## NCU00627 – DUF8035 domain-containing protein in Neurospora crassa

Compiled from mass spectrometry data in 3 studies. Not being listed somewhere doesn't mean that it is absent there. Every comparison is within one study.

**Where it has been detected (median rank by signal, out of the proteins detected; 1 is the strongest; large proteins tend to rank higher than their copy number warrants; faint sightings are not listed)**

mycelium — no. 140 of 3600 (1 study)
cultured cells — no. 400 of 3200 (2 studies, 360 to 440)
conidia — no. 430 of 3600 (1 study)